# Drosophila melanogaster Lamtor3 Ragulator complex protein LAMTOR3 homolog

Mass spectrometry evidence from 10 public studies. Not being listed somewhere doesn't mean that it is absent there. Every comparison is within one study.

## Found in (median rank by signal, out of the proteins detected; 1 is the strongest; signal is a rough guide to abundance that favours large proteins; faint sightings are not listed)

- prepupa: #2100 of 6900 (1 study)
- larva: #2200 of 5100 (2 studies, 1800 to 2600)
- midgut: #1600 of 2400 (1 study)
- head: #2300 of 5300 (3 studies, 2200 to 3700)
- testis: #2700 of 5700 (1 study)

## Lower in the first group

- Fl(2)d knockdown vs lacZ control knockdown, in Drosophila S2R+ cells: 1.8-fold (n=4)

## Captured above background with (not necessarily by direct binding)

- Golgi Mgat2-TurboID vs lacZ without TurboID, in NeutrAvidin pull-downs of biotinylated proteins from fat body of Drosophila melanogaster larvae 0 h after wing imaginal disc ablation: quantified only in Golgi Mgat2-TurboID (n=3)
- cytosolic V5-TurboID vs lacZ without TurboID, in NeutrAvidin pull-downs of biotinylated proteins from fat body of Drosophila melanogaster larvae 0 h after wing imaginal disc ablation: quantified only in cytosolic V5-TurboID (n=3)
- active TurboID-Rab2 Q65L vs inactive TurboID-Rab2 S20N, in streptavidin pull-downs of biotinylated proteins from flies with pan-neuronal expression of TurboID-Rab2: 2.7-fold (n=4)